## Inhibitor of vertebrate lysozyme (ivy), Escherichia coli [P0AD59]

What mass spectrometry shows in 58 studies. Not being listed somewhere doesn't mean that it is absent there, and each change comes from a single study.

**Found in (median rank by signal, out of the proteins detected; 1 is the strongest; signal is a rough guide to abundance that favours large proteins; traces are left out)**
- cultured cells (Escherichia coli with Escherichia phage hildybeyeler) | #350 of 2400 (1 study)
- cultured cells (Escherichia coli with Eggerthella lenta) | #340 of 1300 (1 study)
- cultured cells | #660 of 1900 (47 studies, middle half 430 to 860)
- cultured cells (Escherichia coli with Escherichia virus T7) | #800 of 2700 (1 study)
- biofilm | #840 of 2100 (2 studies, 750 to 940)

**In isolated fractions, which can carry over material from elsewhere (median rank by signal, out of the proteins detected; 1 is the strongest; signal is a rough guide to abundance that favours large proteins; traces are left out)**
- cultured cells, cell surface | #72 of 700 (1 study)
- cultured cells, soluble high molecular weight fraction | #290 of 1800 (1 study)
- cultured cells, extracellular vesicles | #180 of 660 (2 studies, 160 to 200)
- cultured cells, insoluble fraction | #320 of 2100 (1 study)
- cultured cells, membranes | #300 of 1300 (1 study)
- cultured cells, inclusion bodies | #320 of 1100 (1 study)
- cultured cells, protein aggregates | #510 of 2400 (1 study)
- cultured cells, soluble fraction | #520 of 2100 (1 study)

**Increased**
- valine added vs no addition, editing-deficient IleRS with clpB deletion, in Escherichia coli K-12 cells: 2.1x (n=4)
- valine added vs no addition, editing-deficient IleRS, in Escherichia coli K-12 cells: 1.8x (n=4)
- fur deletion vs wild type, anaerobic growth, in uropathogenic Escherichia coli CFT073 cells grown in MOPS glucose minimal medium: 1.8x (n=3)
- exponential phase vs lag phase, in Escherichia coli K-12 DH5α cells grown in M9LB medium: 1.5x (n=3)
- early stationary phase vs exponential phase, in Escherichia coli K-12 DH5α cells grown in M9LB medium: 1.5x (n=3)
- RNase digestion vs no RNase, in OOPS interphase (protein-RNA adducts) from UV-cross-linked Escherichia coli cells: 3x (n=4)
- nitroxoline-resistant mutant M1 vs wild type, in Escherichia coli ATCC 25922 grown to early stationary phase in Mueller-Hinton broth: 1.8x (n=4)
- lon E240K suppressor vs rnpA49 parent, both at 30 C, in Escherichia coli K-12 MG1655 cultures: 2.2x (n=2)
- lon E240K suppressor vs rnpA49 parent, both at 40 C, in Escherichia coli K-12 MG1655 cultures: 1.6x (n=2)
- argR deletion vs wild type, both in glucose plus L-arginine, in Escherichia coli BW25113 cells grown in M9 minimal medium: 1.8x (n=3)
- Resc4 expression vs natural metC expression, in soluble fraction of E. coli delta metC cells grown in minimal medium to stationary phase: 1.9x (n=3)

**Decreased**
- dnaKJ deletion vs wild type, in Escherichia coli MG1655 cells grown in LB: 2.1x (n=2)
- 90 min outgrowth vs stationary phase (0 min), in Escherichia coli K-12 cells growing in LB: 6x (n=2)
- tusA deletion vs wild type, in Escherichia coli BW25113 cells grown anaerobically in LB with nitrate: 1.6x (n=3)
- mnmA deletion vs wild type, in Escherichia coli BW25113 cells grown anaerobically in LB with nitrate: 1.8x (n=3)
- corramycin (0.125x MIC) vs DMSO, in Escherichia coli ATCC 25922 cells grown in LB to early stationary phase: 1.9x (n=4)
- evolved K4Me2 vs K4e parental strain, during mevalonate production, in engineered formatotrophic Escherichia coli K4 strains carrying the mevalonate pathway plasmid: 3.8x (n=4)
- evolved K4Me2 vs K4e parental strain, in engineered formatotrophic Escherichia coli K4 strains: 1.6x (n=3)
- glucose plus casamino acids vs glucose only, strain LY177, in Escherichia coli cells grown in M9 minimal medium: 1.5x (n=3)
- tolC ybjP double deletion vs wild type, exponential phase, in Escherichia coli BW25113 cells grown in Mueller Hinton broth, exponential phase: 1.8x (n=3)

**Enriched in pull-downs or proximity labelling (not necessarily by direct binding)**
- RpoB-SPA pull-down vs untagged K12 mock pull-down, in anti-FLAG pull-downs from Escherichia coli K12 lysate with TEV elution: 2.4x (n=3, technical repeats)
- DXPS-ABP 1 adduct pull-down vs biotin control, in pull-downs from Escherichia coli MG1655 lysate with immobilized DXPS-ABP 1 adducts: 4.3x (n=3, technical repeats)